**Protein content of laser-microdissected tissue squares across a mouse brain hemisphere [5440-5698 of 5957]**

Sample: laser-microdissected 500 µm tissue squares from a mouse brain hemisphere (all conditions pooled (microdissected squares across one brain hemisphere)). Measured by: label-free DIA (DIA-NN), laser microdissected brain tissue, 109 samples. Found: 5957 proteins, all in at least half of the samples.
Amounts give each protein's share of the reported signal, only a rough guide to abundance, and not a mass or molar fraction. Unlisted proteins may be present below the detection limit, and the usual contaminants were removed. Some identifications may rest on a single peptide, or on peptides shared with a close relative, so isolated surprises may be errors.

5440. Nup35, Nucleoporin NUP35	7.8 ppm, detected in 67 of 109
5441. Lpin2, Phosphatidate phosphatase LPIN2	7.8 ppm, detected in 70 of 109
5442. Timm8b, Mitochondrial import inner membrane translocase subunit Tim8 B	7.8 ppm, detected in 65 of 109
5443. Tub, Tubby protein	7.8 ppm, detected in 63 of 109
5444. Ipo8, Importin-8	7.8 ppm, detected in 71 of 109
5445. Pank1, Pantothenate kinase 1	7.8 ppm, detected in 60 of 109
5446. Tsc22d4, TSC22 domain family protein 4	7.8 ppm, detected in 61 of 109
5447. Lmo3/Lmo1, LIM domain only protein 3	7.8 ppm, detected in 57 of 109
5448. Stag1, Cohesin subunit SA-1	7.7 ppm, detected in 77 of 109
5449. Pard3, Partitioning defective 3 homolog	7.7 ppm, detected in 65 of 109
5450. Sgsh, Heparan N-sulfatase	7.7 ppm, detected in 69 of 109
5451. Anapc7, Anaphase-promoting complex subunit 7	7.7 ppm, detected in 82 of 109
5452. Plcd4, 1-phosphatidylinositol 4,5-bisphosphate phosphodiesterase delta-4	7.7 ppm, detected in 97 of 109
5453. Kirrel3, Kin of IRRE-like protein 3	7.7 ppm, detected in 70 of 109
5454. Trim25, E3 ubiquitin/ISG15 ligase TRIM25	7.7 ppm, detected in 74 of 109
5455. Prex2, Phosphatidylinositol 3,4,5-trisphosphate-dependent Rac exchanger 2 protein	7.7 ppm, detected in 95 of 109
5456. Rpgr, X-linked retinitis pigmentosa GTPase regulator	7.7 ppm, detected in 70 of 109
5457. Myo1f, Unconventional myosin-If	7.7 ppm, detected in 63 of 109
5458. Tcof1, Treacle protein	7.7 ppm, detected in 67 of 109
5459. Rsf1, Remodeling and spacing factor 1	7.7 ppm, detected in 85 of 109
5460. Calca, Calcitonin	7.7 ppm, detected in 70 of 109
5461. Wdr43, WD repeat-containing protein 43	7.7 ppm, detected in 56 of 109
5462. Tulp4, Tubby-related protein 4	7.7 ppm, detected in 85 of 109
5463. Cherp, Calcium homeostasis endoplasmic reticulum protein	7.7 ppm, detected in 63 of 109
5464. Stk11ip, Serine/threonine-protein kinase 11-interacting protein	7.6 ppm, detected in 97 of 109
5465. Mospd2, Motile sperm domain-containing protein 2	7.6 ppm, detected in 75 of 109
5466. Slc7a10, Asc-type amino acid transporter 1	7.6 ppm, detected in 55 of 109
5467. Zbtb8os, Protein archease	7.6 ppm, detected in 62 of 109
5468. Ptrh1, Probable peptidyl-tRNA hydrolase	7.6 ppm, detected in 69 of 109
5469. Fat1, FAT atypical cadherin 1	7.6 ppm, detected in 59 of 109
5470. Sppl2b, Signal peptide peptidase-like 2B	7.6 ppm, detected in 77 of 109
5471. Ppp1r16b, Protein phosphatase 1 regulatory inhibitor subunit 16B	7.6 ppm, detected in 85 of 109
5472. Kctd17, Potassium channel tetramerisation domain-containing 17	7.6 ppm, detected in 69 of 109
5473. Rab28, Ras-related protein Rab-28	7.6 ppm, detected in 70 of 109
5474. Ankrd27, Ankyrin repeat domain-containing protein 27	7.6 ppm, detected in 93 of 109
5475. Nubp2, Cytosolic Fe-S cluster assembly factor NUBP2	7.6 ppm, detected in 76 of 109
5476. Septin10, Septin-10	7.6 ppm, detected in 67 of 109
5477. Wsb2, WD repeat and SOCS box-containing protein 2	7.5 ppm, detected in 91 of 109
5478. Mea1, Male-enhanced antigen 1	7.5 ppm, detected in 62 of 109
5479. Echdc3, Enoyl-CoA hydratase domain-containing protein 3, mitochondrial	7.5 ppm, detected in 78 of 109
5480. Lzts3, Leucine zipper putative tumor suppressor 3	7.5 ppm, detected in 57 of 109
5481. Tom1l1, TOM1-like protein 1	7.5 ppm, detected in 69 of 109
5482. Cdc42se2, CDC42 small effector protein 2	7.5 ppm, detected in 59 of 109
5483. Bpgm, Bisphosphoglycerate mutase	7.5 ppm, detected in 61 of 109
5484. Cd99l2, CD99 antigen-like protein 2	7.5 ppm, detected in 59 of 109
5485. Dnaaf9, Dynein axonemal assembly factor 9	7.5 ppm, detected in 82 of 109
5486. Lonrf2, LON peptidase N-terminal domain and ring finger 2	7.5 ppm, detected in 68 of 109
5487. Unc5d, Netrin receptor UNC5D	7.5 ppm, detected in 60 of 109
5488. Mef2d, Myocyte-specific enhancer factor 2D	7.5 ppm, detected in 63 of 109
5489. Cnot2, CCR4-NOT transcription complex subunit 2	7.5 ppm, detected in 65 of 109
5490. Pi4kb, Phosphatidylinositol 4-kinase beta	7.5 ppm, detected in 68 of 109
5491. Sgf29, SAGA-associated factor 29	7.5 ppm, detected in 98 of 109
5492. Borcs7, BLOC-1-related complex subunit 7	7.4 ppm, detected in 58 of 109
5493. Tesc, Calcineurin B homologous protein 3	7.4 ppm, detected in 62 of 109
5494. Gemin4, Gem (Nuclear organelle) associated protein 4	7.4 ppm, detected in 92 of 109
5495. Anapc16, Anaphase-promoting complex subunit 16	7.4 ppm, detected in 66 of 109
5496. Eif2ak4, eIF-2-alpha kinase GCN2	7.4 ppm, detected in 82 of 109
5497. Nxph3, Neurexophilin-3	7.4 ppm, detected in 62 of 109
5498. Smg7, Nonsense-mediated mRNA decay factor SMG7	7.3 ppm, detected in 82 of 109
5499. Scnm1, Sodium channel modifier 1	7.3 ppm, detected in 65 of 109
5500. Trpc4, Short transient receptor potential channel 4	7.3 ppm, detected in 77 of 109
5501. P4ha1, Prolyl 4-hydroxylase subunit alpha-1	7.3 ppm, detected in 98 of 109
5502. Mttp, Microsomal triglyceride transfer protein large subunit	7.3 ppm, detected in 87 of 109
5503. Foxk1, Forkhead box protein K1	7.3 ppm, detected in 64 of 109
5504. Ralgps1, Ras-specific guanine nucleotide-releasing factor RalGPS1	7.3 ppm, detected in 91 of 109
5505. Akap6, A kinase (PRKA) anchor protein 6	7.2 ppm, detected in 75 of 109
5506. Casp6, Caspase-6	7.2 ppm, detected in 79 of 109
5507. Swap70, Switch-associated protein 70	7.2 ppm, detected in 66 of 109
5508. Scyl3, Protein-associating with the carboxyl-terminal domain of ezrin	7.2 ppm, detected in 96 of 109
5509. Ddx59, Probable ATP-dependent RNA helicase DDX59	7.2 ppm, detected in 96 of 109
5510. Nudt18, 8-oxo-dGDP phosphatase NUDT18	7.2 ppm, detected in 59 of 109
5511. Slc41a3, Solute carrier family 41 member 3	7.1 ppm, detected in 77 of 109
5512. Nacc2, Nucleus accumbens-associated protein 2	7.1 ppm, detected in 71 of 109
5513. Ccdc90b, Coiled-coil domain-containing protein 90B, mitochondrial	7.1 ppm, detected in 73 of 109
5514. Irak1, Interleukin-1 receptor-associated kinase 1	7.1 ppm, detected in 80 of 109
5515. Gpc4, Glypican-4	7.1 ppm, detected in 58 of 109
5516. Plekhg1, Pleckstrin homology domain-containing, family G (with RhoGef domain) member 1	7.1 ppm, detected in 90 of 109
5517. Syne2, Nesprin-2	7.1 ppm, detected in 57 of 109
5518. Mrpl58, Large ribosomal subunit protein mL62	7.1 ppm, detected in 56 of 109
5519. Tmem135, Transmembrane protein 135	7.1 ppm, detected in 79 of 109
5520. Psmd10, 26S proteasome non-ATPase regulatory subunit 10	7.1 ppm, detected in 64 of 109
5521. Cpeb2, Cytoplasmic polyadenylation element-binding protein 2	7 ppm, detected in 59 of 109
5522. Togaram1, TOG array regulator of axonemal microtubules protein 1	7 ppm, detected in 88 of 109
5523. Gtpbp8, GTP-binding protein 8	7 ppm, detected in 63 of 109
5524. Akap11, A kinase (PRKA) anchor protein 11	7 ppm, detected in 90 of 109
5525. Rgma, Repulsive guidance molecule A	7 ppm, detected in 58 of 109
5526. Gstm2, Glutathione S-transferase Mu 2	7 ppm, detected in 77 of 109
5527. Ttll7, Tubulin polyglutamylase TTLL7	7 ppm, detected in 73 of 109
5528. Gm49368, Integrin alpha-M	7 ppm, detected in 63 of 109
5529. Optn, Optineurin	7 ppm, detected in 88 of 109
5530. Tfe3, Transcription factor E3	7 ppm, detected in 62 of 109
5531. Deptor, DEP domain-containing mTOR-interacting protein	6.9 ppm, detected in 65 of 109
5532. Fbxl15, F-box/LRR-repeat protein 15	6.9 ppm, detected in 64 of 109
5533. Fam217b, Family with sequence similarity 217, member B	6.9 ppm, detected in 78 of 109
5534. Cd109, CD109 antigen	6.9 ppm, detected in 56 of 109
5535. Kcnj16, Inward rectifier potassium channel 16	6.9 ppm, detected in 63 of 109
5536. Cttnbp2nl, CTTNBP2 N-terminal-like protein	6.9 ppm, detected in 61 of 109
5537. Ergic3, Endoplasmic reticulum-Golgi intermediate compartment protein 3	6.9 ppm, detected in 55 of 109
5538. Gstt1, Glutathione S-transferase theta-1	6.8 ppm, detected in 62 of 109
5539. Zc3hc1, Zinc finger C3HC-type protein 1	6.8 ppm, detected in 63 of 109
5540. Nptx2, Neuronal pentraxin-2	6.8 ppm, detected in 69 of 109
5541. Jakmip1, Janus kinase and microtubule-interacting protein 1	6.8 ppm, detected in 55 of 109
5542. Ctc1, CST complex subunit CTC1	6.8 ppm, detected in 64 of 109
5543. Wls, Protein wntless homolog	6.7 ppm, detected in 65 of 109
5544. Cntn3, Contactin-3	6.7 ppm, detected in 62 of 109
5545. Phospho2, Pyridoxal phosphate phosphatase PHOSPHO2	6.7 ppm, detected in 61 of 109
5546. Man1b1, Endoplasmic reticulum mannosyl-oligosaccharide 1,2-alpha-mannosidase	6.7 ppm, detected in 72 of 109
5547. Larp4, La-related protein 4	6.7 ppm, detected in 67 of 109
5548. Fgf13, Fibroblast growth factor 13	6.7 ppm, detected in 69 of 109
5549. Map4k5, Mitogen-activated protein kinase kinase kinase kinase 5	6.7 ppm, detected in 61 of 109
5550. Emc10, ER membrane protein complex subunit 10	6.7 ppm, detected in 69 of 109
5551. Fadd, FAS-associated death domain protein	6.6 ppm, detected in 78 of 109
5552. Pigo, GPI ethanolamine phosphate transferase 3, catalytic subunit	6.6 ppm, detected in 72 of 109
5553. Klhdc9, Kelch domain-containing protein 9	6.6 ppm, detected in 56 of 109
5554. Abcc1, Multidrug resistance-associated protein 1	6.6 ppm, detected in 70 of 109
5555. Virma, Protein virilizer homolog	6.6 ppm, detected in 91 of 109
5556. Synpo2, Synaptopodin-2	6.6 ppm, detected in 59 of 109
5557. Tor1b, Torsin-1B	6.6 ppm, detected in 78 of 109
5558. Hddc2, 5'-deoxynucleotidase HDDC2	6.6 ppm, detected in 65 of 109
5559. Sephs2, Selenide, water dikinase 2	6.6 ppm, detected in 80 of 109
5560. Mfsd4a, Major facilitator superfamily domain-containing protein 4A	6.6 ppm, detected in 56 of 109
5561. Mid1ip1, Mid1-interacting protein 1	6.6 ppm, detected in 62 of 109
5562. Gstm4, Glutathione S-transferase Mu 4	6.5 ppm, detected in 57 of 109
5563. Rhoq, Rho-related GTP-binding protein RhoQ	6.5 ppm, detected in 96 of 109
5564. Naprt, Nicotinate phosphoribosyltransferase	6.5 ppm, detected in 59 of 109
5565. Gprin3, G protein-regulated inducer of neurite outgrowth 3	6.5 ppm, detected in 59 of 109
5566. Slc35e1, Solute carrier family 35 member E1	6.5 ppm, detected in 81 of 109
5567. Rsl1d1, Ribosomal L1 domain-containing protein 1	6.5 ppm, detected in 64 of 109
5568. Ift56, Intraflagellar transport protein 56	6.5 ppm, detected in 80 of 109
5569. Pin4, Peptidyl-prolyl cis-trans isomerase NIMA-interacting 4	6.5 ppm, detected in 55 of 109
5570. Serpinh1, Serpin H1	6.4 ppm, detected in 67 of 109
5571. Senp3, Sentrin-specific protease 3	6.4 ppm, detected in 69 of 109
5572. Cys1, Cystin-1	6.4 ppm, detected in 65 of 109
5573. Ahctf1, Protein ELYS	6.4 ppm, detected in 68 of 109
5574. Ciao3, Cytosolic iron-sulfur assembly component 3	6.4 ppm, detected in 62 of 109
5575. Dus2, tRNA-dihydrouridine(20) synthase [NAD(P)+]-like	6.4 ppm, detected in 60 of 109
5576. Pja2, E3 ubiquitin-protein ligase Praja-2	6.4 ppm, detected in 66 of 109
5577. Desi1, Desumoylating isopeptidase 1	6.4 ppm, detected in 56 of 109
5578. Tnfaip8, Tumor necrosis factor alpha-induced protein 8	6.4 ppm, detected in 82 of 109
5579. Gjb6, Gap junction beta-6 protein	6.4 ppm, detected in 56 of 109
5580. Adra1b, Alpha-1B adrenergic receptor	6.4 ppm, detected in 55 of 109
5581. Gtf2e1, General transcription factor IIE subunit 1	6.4 ppm, detected in 58 of 109
5582. Dcx, Neuronal migration protein doublecortin	6.4 ppm, detected in 58 of 109
5583. Sparc, SPARC	6.4 ppm, detected in 58 of 109
5584. Ptk7, Inactive tyrosine-protein kinase 7	6.3 ppm, detected in 65 of 109
5585. Dhrs13, Dehydrogenase/reductase SDR family member 13	6.3 ppm, detected in 66 of 109
5586. Map3k20, Mitogen-activated protein kinase kinase kinase 20	6.3 ppm, detected in 81 of 109
5587. Prmt9, Protein arginine N-methyltransferase 9	6.3 ppm, detected in 55 of 109
5588. Cachd1, VWFA and cache domain-containing protein 1	6.3 ppm, detected in 70 of 109
5589. Edem3, ER degradation-enhancing alpha-mannosidase-like protein 3	6.3 ppm, detected in 65 of 109
5590. Mfhas1, Malignant fibrous histiocytoma-amplified sequence 1 homolog	6.3 ppm, detected in 87 of 109
5591. Samd4b, Protein Smaug homolog 2	6.3 ppm, detected in 69 of 109
5592. Afg3l1, Mitochondrial inner membrane m-AAA protease component AFG3L1	6.3 ppm, detected in 61 of 109
5593. Phip, PH-interacting protein	6.3 ppm, detected in 85 of 109
5594. Aif1l, Allograft inflammatory factor 1-like	6.2 ppm, detected in 64 of 109
5595. Zeb2, Zinc finger E-box-binding homeobox 2	6.2 ppm, detected in 69 of 109
5596. Aass, Alpha-aminoadipic semialdehyde synthase, mitochondrial	6.2 ppm, detected in 63 of 109
5597. Ctr9, RNA polymerase-associated protein CTR9 homolog	6.2 ppm, detected in 60 of 109
5598. Terf2ip, Telomeric repeat-binding factor 2-interacting protein 1	6.2 ppm, detected in 96 of 109
5599. Fsd1l, FSD1-like protein	6.2 ppm, detected in 60 of 109
5600. Abcg4, ATP-binding cassette subfamily G member 4	6.2 ppm, detected in 57 of 109
5601. Ergic2, Endoplasmic reticulum-Golgi intermediate compartment protein 2	6.2 ppm, detected in 60 of 109
5602. Neurl4, Neuralized-like protein 4	6.2 ppm, detected in 67 of 109
5603. Bscl2, Seipin	6.2 ppm, detected in 59 of 109
5604. Pcnp, PEST proteolytic signal-containing nuclear protein	6.2 ppm, detected in 57 of 109
5605. Crlf3, Cytokine receptor-like factor 3	6.1 ppm, detected in 55 of 109
5606. Abca8b, ABC-type organic anion transporter ABCA8B	6.1 ppm, detected in 87 of 109
5607. Tti2, TELO2-interacting protein 2	6.1 ppm, detected in 58 of 109
5608. Cnpy4, Protein canopy homolog 4	6.1 ppm, detected in 56 of 109
5609. Alg11, GDP-Man:Man(3)GlcNAc(2)-PP-Dol alpha-1,2-mannosyltransferase	6.1 ppm, detected in 63 of 109
5610. Cep131, Centrosomal protein of 131 kDa	6.1 ppm, detected in 70 of 109
5611. Ube2g1, Ubiquitin-conjugating enzyme E2 G1	6.1 ppm, detected in 70 of 109
5612. Dhx32, Putative pre-mRNA-splicing factor ATP-dependent RNA helicase DHX32	6.1 ppm, detected in 93 of 109
5613. Alg3, Dol-P-Man:Man(5)GlcNAc(2)-PP-Dol alpha-1,3-mannosyltransferase	6.1 ppm, detected in 73 of 109
5614. Kcnn2, Small conductance calcium-activated potassium channel protein 2	6.1 ppm, detected in 76 of 109
5615. Lipt1, Lipoyl amidotransferase LIPT1, mitochondrial	6.1 ppm, detected in 70 of 109
5616. Phlpp1, PH domain leucine-rich repeat-containing protein phosphatase 1	6.1 ppm, detected in 63 of 109
5617. Stau2, Double-stranded RNA-binding protein Staufen homolog 2	6.1 ppm, detected in 61 of 109
5618. Ssbp2/Ssbp3, Single-stranded DNA-binding protein 2	6.1 ppm, detected in 85 of 109
5619. Dock11, Dedicator of cytokinesis protein 11	6.1 ppm, detected in 71 of 109
5620. Wdr59, GATOR2 complex protein WDR59	6.1 ppm, detected in 71 of 109
5621. Nudt13, NAD(P)H pyrophosphatase NUDT13, mitochondrial	6.1 ppm, detected in 62 of 109
5622. Ephb6, Ephrin type-B receptor 6	6 ppm, detected in 57 of 109
5623. Unc13b, Protein unc-13 homolog B	6 ppm, detected in 64 of 109
5624. Pde11a, Dual 3',5'-cyclic-AMP and -GMP phosphodiesterase 11A	6 ppm, detected in 60 of 109
5625. Ldhd, Probable D-lactate dehydrogenase, mitochondrial	6 ppm, detected in 57 of 109
5626. Ptgfrn, Prostaglandin F2 receptor negative regulator	6 ppm, detected in 55 of 109
5627. Mfsd10, Major facilitator superfamily domain-containing protein 10	6 ppm, detected in 57 of 109
5628. Myl4, Myosin light chain 4	6 ppm, detected in 69 of 109
5629. Zc3h14, Zinc finger CCCH domain-containing protein 14	6 ppm, detected in 66 of 109
5630. Exosc4, Exosome complex component RRP41	6 ppm, detected in 70 of 109
5631. Dkk3, Dickkopf-related protein 3	5.9 ppm, detected in 58 of 109
5632. Map9, Microtubule-associated protein 9	5.9 ppm, detected in 55 of 109
5633. Rab40c, Ras-related protein Rab-40C	5.9 ppm, detected in 64 of 109
5634. Osbpl3, Oxysterol-binding protein-related protein 3	5.9 ppm, detected in 59 of 109
5635. Rtf1, RNA polymerase-associated protein RTF1 homolog	5.9 ppm, detected in 73 of 109
5636. Zkscan16, Zinc finger with KRAB and SCAN domains 16	5.9 ppm, detected in 56 of 109
5637. Hmg20a, High mobility group protein 20A	5.9 ppm, detected in 85 of 109
5638. Phlpp2, PH domain leucine-rich repeat-containing protein phosphatase 2	5.9 ppm, detected in 63 of 109
5639. Qsox2, Sulfhydryl oxidase 2	5.9 ppm, detected in 71 of 109
5640. Sf3a2, Splicing factor 3A subunit 2	5.9 ppm, detected in 66 of 109
5641. Gas2, Growth arrest-specific protein 2	5.9 ppm, detected in 72 of 109
5642. Mrps33, Small ribosomal subunit protein mS33	5.9 ppm, detected in 62 of 109
5643. Lrrc14, Leucine-rich repeat-containing protein 14	5.8 ppm, detected in 80 of 109
5644. R3hcc1, R3H and coiled-coil domain-containing protein 1	5.8 ppm, detected in 59 of 109
5645. Fam114a1, Protein Noxp20	5.8 ppm, detected in 69 of 109
5646. Tab3, TGF-beta-activated kinase 1 and MAP3K7-binding protein 3	5.8 ppm, detected in 62 of 109
5647. Kcnh2, Voltage-gated inwardly rectifying potassium channel KCNH2	5.8 ppm, detected in 73 of 109
5648. Fam117b, Protein FAM117B	5.8 ppm, detected in 65 of 109
5649. Rpp30, Ribonuclease P protein subunit p30	5.7 ppm, detected in 68 of 109
5650. Rdh13, Retinol dehydrogenase 13	5.7 ppm, detected in 84 of 109
5651. Alg1, Chitobiosyldiphosphodolichol beta-mannosyltransferase	5.7 ppm, detected in 67 of 109
5652. Dync2i2, Cytoplasmic dynein 2 intermediate chain 2	5.7 ppm, detected in 60 of 109
5653. Csmd3, CUB and sushi domain-containing protein 3	5.7 ppm, detected in 68 of 109
5654. 0610012G03Rik, RIKEN cDNA 0610012G03 gene	5.7 ppm, detected in 56 of 109
5655. Cdr2l, Cerebellar degeneration-related protein 2-like	5.7 ppm, detected in 62 of 109
5656. Slc5a7, High affinity choline transporter 1	5.7 ppm, detected in 61 of 109
5657. Tox4, TOX high mobility group box family member 4	5.7 ppm, detected in 57 of 109
5658. H1f10, H1 histone family, member X	5.7 ppm, detected in 60 of 109
5659. Fbxo31, F-box only protein 31	5.7 ppm, detected in 65 of 109
5660. Ep400, E1A-binding protein p400	5.7 ppm, detected in 90 of 109
5661. Med4, Mediator of RNA polymerase II transcription subunit 4	5.7 ppm, detected in 62 of 109
5662. Shc2, SHC-transforming protein 2	5.6 ppm, detected in 64 of 109
5663. Asic2, Acid-sensing ion channel 2	5.6 ppm, detected in 57 of 109
5664. Cox20, Cytochrome c oxidase assembly protein COX20, mitochondrial	5.6 ppm, detected in 74 of 109
5665. Ldah, Lipid droplet-associated hydrolase	5.6 ppm, detected in 61 of 109
5666. Riox1, Ribosomal oxygenase 1	5.6 ppm, detected in 67 of 109
5667. Mdga1, MAM domain-containing glycosylphosphatidylinositol anchor protein 1	5.6 ppm, detected in 59 of 109
5668. Xrn1, 5'-3' exoribonuclease 1	5.5 ppm, detected in 64 of 109
5669. Decr2, Peroxisomal 2,4-dienoyl-CoA reductase [(3E)-enoyl-CoA-producing]	5.5 ppm, detected in 55 of 109
5670. Itpr2, Inositol 1,4,5-trisphosphate-gated calcium channel ITPR2	5.5 ppm, detected in 67 of 109
5671. Hook1, Protein Hook homolog 1	5.5 ppm, detected in 70 of 109
5672. Sowaha, Ankyrin repeat domain-containing protein SOWAHA	5.5 ppm, detected in 55 of 109
5673. Epha7, Ephrin type-A receptor 7	5.5 ppm, detected in 56 of 109
5674. Tmem177, Transmembrane protein 177	5.5 ppm, detected in 57 of 109
5675. Rpl7l1, Large ribosomal subunit protein uL30-like 1	5.5 ppm, detected in 66 of 109
5676. Grin2d, Glutamate receptor ionotropic, NMDA 2D	5.5 ppm, detected in 69 of 109
5677. Taf6l, TAF6-like RNA polymerase II p300/CBP-associated factor-associated factor 65 kDa subunit 6L	5.5 ppm, detected in 85 of 109
5678. Dtnb, Dystrobrevin beta	5.5 ppm, detected in 58 of 109
5679. Galm, Galactose mutarotase	5.5 ppm, detected in 60 of 109
5680. Kcnt2, Potassium channel subfamily T member 2	5.5 ppm, detected in 58 of 109
5681. Keap1, Kelch-like ECH-associated protein 1	5.5 ppm, detected in 61 of 109
5682. Ccdc85a, Coiled-coil domain-containing protein 85A	5.5 ppm, detected in 58 of 109
5683. Dgat1, Diacylglycerol O-acyltransferase 1	5.4 ppm, detected in 85 of 109
5684. Q8BP99, UPF0500 protein C1orf216 homolog	5.4 ppm, detected in 82 of 109
5685. Rtn4r, Reticulon-4 receptor	5.4 ppm, detected in 63 of 109
5686. Slc4a1ap, Solute carrier family 4 (anion exchanger), member 1, adaptor protein	5.4 ppm, detected in 67 of 109
5687. Kiaa0319, Dyslexia-associated protein KIAA0319 homolog	5.4 ppm, detected in 66 of 109
5688. Dapk3, Death-associated protein kinase 3	5.4 ppm, detected in 61 of 109
5689. Wdr12, Ribosome biogenesis protein WDR12	5.4 ppm, detected in 64 of 109
5690. Bet1l, BET1-like protein	5.4 ppm, detected in 63 of 109
5691. Elac1, Zinc phosphodiesterase ELAC protein 1	5.4 ppm, detected in 59 of 109
5692. Clptm1l, Lipid scramblase CLPTM1L	5.4 ppm, detected in 56 of 109
5693. Tmem230, Transmembrane protein 230	5.4 ppm, detected in 55 of 109
5694. Trit1, tRNA dimethylallyltransferase	5.4 ppm, detected in 64 of 109
5695. Ubl7, Ubiquitin-like protein 7	5.4 ppm, detected in 57 of 109
5696. Ctnna3, Catenin alpha-3	5.4 ppm, detected in 62 of 109
5697. Ehhadh, Peroxisomal bifunctional enzyme	5.4 ppm, detected in 62 of 109
5698. Pdcd11, Protein RRP5 homolog	5.3 ppm, detected in 83 of 109